**Sus scrofa COPG2 Coatomer subunit gamma [F1SNE9]**

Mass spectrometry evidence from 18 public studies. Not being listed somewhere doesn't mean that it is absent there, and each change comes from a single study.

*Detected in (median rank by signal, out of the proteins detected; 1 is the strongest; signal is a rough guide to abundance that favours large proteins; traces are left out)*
pancreatic ductal organoids: rank 940 of 8300 (1 study)
granulosa cells: rank 820 of 3700 (2 studies, 740 to 890)
peripheral blood mononuclear cells: rank 770 of 2800 (1 study)
lung: rank 1200 of 4600 (1 study)
anterior pituitary cells: rank 1500 of 6400 (1 study)
cerebral cortex: rank 1300 of 4600 (1 study)
caudate nucleus: rank 1500 of 5100 (1 study)
endometrium: rank 1600 of 5100 (1 study)
lung: rank 1800 of 6100 (1 study)
left atrium: rank 1700 of 5200 (1 study)
lung lower lobe: rank 1500 of 3200 (1 study)
right atrium: rank 1900 of 5200 (1 study)
liver: rank 2200 of 5600 (1 study)
lung upper lobe: rank 1600 of 2900 (1 study)
airway leukocytes: rank 1500 of 2400 (1 study)
right ventricle: rank 2300 of 5000 (1 study)
stomach fundus: rank 1600 of 2400 (1 study)
left ventricle: rank 2400 of 5000 (1 study)
distal colon: rank 2000 of 3200 (1 study)
cecum: rank 2200 of 3500 (1 study)
kidney: rank 2200 of 3300 (1 study)
pancreas: rank 3100 of 6500 (2 studies, 2400 to 3800)
longissimus dorsi muscle: rank 2800 of 5100 (1 study)